CYP71A27 (Cytochrome P450 71A27) in Arabidopsis thaliana

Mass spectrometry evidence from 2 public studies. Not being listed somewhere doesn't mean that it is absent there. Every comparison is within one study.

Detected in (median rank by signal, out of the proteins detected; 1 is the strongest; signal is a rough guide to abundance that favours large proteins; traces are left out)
* whole plant: rank 2500 of 10000 (1 study)

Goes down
* 10 mM KNO3 vs 1 mM KNO3, in Col-0 wild type [roots of 11-day-old Arabidopsis thaliana seedlings]: 1.6× (n=4)
* 10 mM KNO3 vs 1 mM KNO3, in anac mutant [roots of 11-day-old Arabidopsis thaliana seedlings]: 2.6× (n=3)